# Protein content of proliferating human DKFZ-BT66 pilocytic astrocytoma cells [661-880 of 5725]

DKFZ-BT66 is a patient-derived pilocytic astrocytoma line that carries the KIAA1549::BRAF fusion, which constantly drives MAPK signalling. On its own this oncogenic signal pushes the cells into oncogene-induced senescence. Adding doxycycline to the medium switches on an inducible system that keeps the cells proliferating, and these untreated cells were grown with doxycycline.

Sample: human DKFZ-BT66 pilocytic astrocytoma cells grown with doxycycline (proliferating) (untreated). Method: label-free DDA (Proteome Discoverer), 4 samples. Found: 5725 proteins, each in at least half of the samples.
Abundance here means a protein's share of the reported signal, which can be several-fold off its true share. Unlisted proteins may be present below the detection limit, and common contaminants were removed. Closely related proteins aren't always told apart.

gene name	description	share (%)
PCYOX1	Prenylcysteine oxidase 1	0.026
CAPZA2	F-actin-capping protein subunit alpha-2	0.026
RANBP1	Ran-specific GTPase-activating protein	0.026
ITGB5	Integrin beta-5	0.026
PML	Protein PML	0.026
LAP3	Cytosol aminopeptidase	0.026
SMC1A	Structural maintenance of chromosomes protein 1A	0.026
ARPC1B	Actin-related protein 2/3 complex subunit 1B	0.026
PALM2AKAP2	PALM2-AKAP2 fusion protein	0.026
USP7	Ubiquitin carboxyl-terminal hydrolase 7	0.026
RAC1	Ras-related C3 botulinum toxin substrate 1	0.026
CPNE3	Copine-3	0.026
MRPL43	Large ribosomal subunit protein mL43	0.026
AIFM1	Apoptosis-inducing factor 1, mitochondrial	0.026
SEPTIN9	Septin-9	0.026
FXR1	RNA-binding protein FXR1	0.026
PSMA6	Proteasome subunit alpha type-6	0.026
GSTM3	Glutathione S-transferase Mu 3	0.025
SNTB1	Beta-1-syntrophin	0.025
CDC42	Cell division control protein 42 homolog	0.025
ATAD3A	ATPase family AAA domain-containing protein 3A	0.025
GBF1	Golgi-specific brefeldin A-resistance guanine nucleotide exchange factor 1	0.025
MAT2A	S-adenosylmethionine synthase isoform type-2	0.025
BUB3	Mitotic checkpoint protein BUB3	0.025
SCP2	Sterol carrier protein 2	0.025
SEC61A1	Protein transport protein Sec61 subunit alpha isoform 1	0.025
SERBP1	SERPINE1 mRNA-binding protein 1	0.025
EFHD2	EF-hand domain-containing protein D2	0.025
PTGES3	Prostaglandin E synthase 3	0.025
SKIC2	Superkiller complex protein 2	0.025
SEPTIN7	Septin-7	0.025
PSMA3	Proteasome subunit alpha type-3	0.025
TJP1	Tight junction protein 1	0.025
MACF1	Microtubule-actin cross-linking factor 1, isoforms 1/2/3/4/5	0.025
RALY	RNA-binding protein Raly	0.025
NDUFAB1	Acyl carrier protein, mitochondrial	0.025
DTYMK	Thymidylate kinase	0.025
ARPC2	Actin-related protein 2/3 complex subunit 2	0.025
CCAR2	Cell cycle and apoptosis regulator protein 2	0.025
TNPO1	Transportin-1	0.025
LAMC1	Laminin subunit gamma-1	0.025
HPCAL1	Hippocalcin-like protein 1	0.025
CNPY2	Protein canopy homolog 2	0.025
ABCE1	ATP-binding cassette sub-family E member 1	0.025
ALDH2	Aldehyde dehydrogenase, mitochondrial	0.025
GPX1	Glutathione peroxidase 1	0.025
CBX3	Chromobox protein homolog 3	0.025
RPA1	Replication protein A 70 kDa DNA-binding subunit	0.024
FARSB	Phenylalanine--tRNA ligase beta subunit	0.024
TPT1	Translationally-controlled tumor protein	0.024
CUTA	Protein CutA	0.024
COX6B1	Cytochrome c oxidase subunit 6B1	0.024
ALDH6A1	Methylmalonate-semialdehyde/malonate-semialdehyde dehydrogenase [acylating], mitochondrial	0.024
EIF3E	Eukaryotic translation initiation factor 3 subunit E	0.024
PPP3CA	Protein phosphatase 3 catalytic subunit alpha	0.024
UBA2	SUMO-activating enzyme subunit 2	0.024
SF3A1	Splicing factor 3A subunit 1	0.024
RPL30	Large ribosomal subunit protein eL30	0.024
SCARB2	Lysosome membrane protein 2	0.024
ENO2	Gamma-enolase	0.024
TCOF1	Treacle protein	0.024
SMU1	WD40 repeat-containing protein SMU1	0.024
EIF2A	Eukaryotic translation initiation factor 2A	0.024
COL6A1	Collagen alpha-1(VI) chain	0.024
PAK2	Serine/threonine-protein kinase PAK 2	0.024
DNAJB11	DnaJ homolog subfamily B member 11	0.024
MYEF2	Myelin expression factor 2	0.024
CAST	Calpastatin	0.024
CAPZA1	F-actin-capping protein subunit alpha-1	0.024
SNRPD3	Small nuclear ribonucleoprotein Sm D3	0.024
STX4	Syntaxin-4	0.023
TMEM43	Transmembrane protein 43	0.023
ATP5MG	ATP synthase F(0) complex subunit g, mitochondrial	0.023
SRRT	Serrate RNA effector molecule homolog	0.023
AIMP1	Aminoacyl tRNA synthase complex-interacting multifunctional protein 1	0.023
PSMA5	Proteasome subunit alpha type-5	0.023
ETFA	Electron transfer flavoprotein subunit alpha, mitochondrial	0.023
GART	Trifunctional purine biosynthetic protein adenosine-3	0.023
GLO1	Lactoylglutathione lyase	0.023
CDK1	Cyclin-dependent kinase 1	0.023
ACTR2	Actin-related protein 2	0.023
UQCRB	Cytochrome b-c1 complex subunit 7	0.023
RPL27	Large ribosomal subunit protein eL27	0.023
RPL8	Large ribosomal subunit protein uL2	0.023
ARPC4	Actin-related protein 2/3 complex subunit 4	0.023
YWHAG	14-3-3 protein gamma	0.023
PPL	Periplakin	0.023
NDUFV1	NADH dehydrogenase [ubiquinone] flavoprotein 1, mitochondrial	0.023
FKBP1A	Peptidyl-prolyl cis-trans isomerase FKBP1A	0.023
FBL	rRNA 2'-O-methyltransferase fibrillarin	0.023
NUP205	Nuclear pore complex protein Nup205	0.023
AGRN	Agrin	0.023
HMGB2	High mobility group protein B2	0.023
DNAJC13	DnaJ homolog subfamily C member 13	0.023
TUBA1C	Tubulin alpha-1C chain	0.023
CDK2	Cyclin-dependent kinase 2	0.022
SUMO2	Small ubiquitin-related modifier 2	0.022
DNAJA1	DnaJ homolog subfamily A member 1	0.022
BASP1	Brain acid soluble protein 1	0.022
SSR1	Translocon-associated protein subunit alpha	0.022
MT2A	Metallothionein-2	0.022
MYDGF	Myeloid-derived growth factor	0.022
IPO7	Importin-7	0.022
DBNL	Drebrin-like protein	0.022
FAM120A	Constitutive coactivator of PPAR-gamma-like protein 1	0.022
HNRNPDL	Heterogeneous nuclear ribonucleoprotein D-like	0.022
PSMC1	26S proteasome regulatory subunit 4	0.022
PUF60	Poly(U)-binding-splicing factor PUF60	0.022
UBAP2L	Ubiquitin-associated protein 2-like	0.022
RBBP4	Histone-binding protein RBBP4	0.022
ACTR1A	Alpha-centractin	0.022
SEC13	Protein SEC13 homolog	0.022
GNS	N-acetylglucosamine-6-sulfatase	0.022
AK1	Adenylate kinase isoenzyme 1	0.022
AK3	GTP:AMP phosphotransferase AK3, mitochondrial	0.022
TPD52L2	Tumor protein D54	0.022
ATP6V1A	V-type proton ATPase catalytic subunit A	0.022
RPL22	Large ribosomal subunit protein eL22	0.022
CAPRIN1	Caprin-1	0.022
ST13	Hsc70-interacting protein	0.022
PLD3	5'-3' exonuclease PLD3	0.022
PDHA1	Pyruvate dehydrogenase E1 component subunit alpha, somatic form, mitochondrial	0.022
BANF1	Barrier-to-autointegration factor	0.022
GDI1	Rab GDP dissociation inhibitor alpha	0.022
GBA1	Lysosomal acid glucosylceramidase	0.022
FKBP2	Peptidyl-prolyl cis-trans isomerase FKBP2	0.022
THBS1	Thrombospondin-1	0.022
CAPG	Macrophage-capping protein	0.022
ACOT9	Acyl-coenzyme A thioesterase 9, mitochondrial	0.021
HSPH1	Heat shock protein 105 kDa	0.021
EIF4G2	Eukaryotic translation initiation factor 4 gamma 2	0.021
CBX5	Chromobox protein homolog 5	0.021
GNB2	Guanine nucleotide-binding protein G(I)/G(S)/G(T) subunit beta-2	0.021
ITGA10	Integrin alpha-10	0.021
TOMM40	Mitochondrial import receptor subunit TOM40 homolog	0.021
DDX46	Probable ATP-dependent RNA helicase DDX46	0.021
RPL21	Large ribosomal subunit protein eL21	0.021
GBE1	1,4-alpha-glucan-branching enzyme	0.021
MARCKS	Myristoylated alanine-rich C-kinase substrate	0.021
RPL9	Large ribosomal subunit protein uL6	0.021
CHD4	Chromodomain-helicase-DNA-binding protein 4	0.021
TOR1AIP1	Torsin-1A-interacting protein 1	0.021
RPS28	Small ribosomal subunit protein eS28	0.021
ACSL1	Long-chain-fatty-acid--CoA ligase 1	0.021
TP53	Cellular tumor antigen p53	0.021
NUP98	Nuclear pore complex protein Nup98-Nup96	0.021
ATP5F1D	ATP synthase F(1) complex subunit delta, mitochondrial	0.021
MTCH2	Mitochondrial carrier homolog 2	0.02
RPL32	Large ribosomal subunit protein eL32	0.02
CTSC	Dipeptidyl peptidase 1	0.02
FAM98B	Protein FAM98B	0.02
TXNRD1	Thioredoxin reductase 1, cytoplasmic	0.02
DCTN1	Dynactin subunit 1	0.02
CDC73	Parafibromin	0.02
NSFL1C	NSFL1 cofactor p47	0.02
ZC3HAV1	Zinc finger CCCH-type antiviral protein 1	0.02
MTDH	Protein LYRIC	0.02
CKAP5	Cytoskeleton-associated protein 5	0.02
EIF6	Eukaryotic translation initiation factor 6	0.02
AP1B1	AP-1 complex subunit beta-1	0.02
PSMD6	26S proteasome non-ATPase regulatory subunit 6	0.02
NDUFB10	NADH dehydrogenase [ubiquinone] 1 beta subcomplex subunit 10	0.02
MKI67	Proliferation marker protein Ki-67	0.02
DYNLL1	Dynein light chain 1, cytoplasmic	0.02
UAP1	UDP-N-acetylhexosamine pyrophosphorylase	0.02
USP5	Ubiquitin carboxyl-terminal hydrolase 5	0.02
FKBP9	Peptidyl-prolyl cis-trans isomerase FKBP9	0.02
RPS13	Small ribosomal subunit protein uS15	0.02
GTF3C1	General transcription factor 3C polypeptide 1	0.02
YWHAH	14-3-3 protein eta	0.02
MT-CO2	Cytochrome c oxidase subunit 2	0.02
SNU13	NHP2-like protein 1	0.02
PGAM5	Serine/threonine-protein phosphatase PGAM5, mitochondrial	0.019
SSBP1	Single-stranded DNA-binding protein, mitochondrial	0.019
GFPT2	Glutamine--fructose-6-phosphate aminotransferase [isomerizing] 2	0.019
RAB14	Ras-related protein Rab-14	0.019
SRP72	Signal recognition particle subunit SRP72	0.019
EHD2	EH domain-containing protein 2	0.019
CAMK2D	Calcium/calmodulin-dependent protein kinase type II subunit delta	0.019
HDAC1	Histone deacetylase 1	0.019
PRKACA	cAMP-dependent protein kinase catalytic subunit alpha	0.019
ME2	NAD-dependent malic enzyme, mitochondrial	0.019
LETM1	Mitochondrial proton/calcium exchanger protein	0.019
ECH1	Delta(3,5)-Delta(2,4)-dienoyl-CoA isomerase, mitochondrial	0.019
GALNT2	Polypeptide N-acetylgalactosaminyltransferase 2	0.019
TMED2	Transmembrane emp24 domain-containing protein 2	0.019
SF1	Splicing factor 1	0.019
SRP14	Signal recognition particle 14 kDa protein	0.019
SEC24C	Protein transport protein Sec24C	0.019
CSDE1	Cold shock domain-containing protein E1	0.019
SOD1	Superoxide dismutase [Cu-Zn]	0.019
AKR1A1	Aldo-keto reductase family 1 member A1	0.019
NSUN2	RNA cytosine C(5)-methyltransferase NSUN2	0.019
PDLIM1	PDZ and LIM domain protein 1	0.019
NUCKS1	Nuclear ubiquitous casein and cyclin-dependent kinase substrate 1	0.019
EIF3G	Eukaryotic translation initiation factor 3 subunit G	0.019
HARS1	Histidine--tRNA ligase, cytoplasmic	0.019
TOP2B	DNA topoisomerase 2-beta	0.019
HNRNPAB	Heterogeneous nuclear ribonucleoprotein A/B	0.019
RPL26	Large ribosomal subunit protein uL24	0.019
MYBBP1A	Myb-binding protein 1A	0.019
NUP155	Nuclear pore complex protein Nup155	0.019
UPF2	Regulator of nonsense transcripts 2	0.018
EIF3L	Eukaryotic translation initiation factor 3 subunit L	0.018
LASP1	LIM and SH3 domain protein 1	0.018
FDPS	Farnesyl pyrophosphate synthase	0.018
SAR1A	Small COPII coat GTPase SAR1A	0.018
S100A13	Protein S100-A13	0.018
RPL36	Large ribosomal subunit protein eL36	0.018
RPS26	Small ribosomal subunit protein eS26	0.018
LRRC59	Leucine-rich repeat-containing protein 59	0.018
CNOT1	CCR4-NOT transcription complex subunit 1	0.018
RSRC2	Arginine/serine-rich coiled-coil protein 2	0.018
PAFAH1B1	Platelet-activating factor acetylhydrolase IB subunit beta	0.018
GOLGB1	Golgin subfamily B member 1	0.018
ECI2	Enoyl-CoA delta isomerase 2	0.018
CRYZ	Quinone oxidoreductase	0.018
SSR4	Translocon-associated protein subunit delta	0.018
DNM2	Dynamin-2	0.018
TRAP1	Heat shock protein 75 kDa, mitochondrial	0.018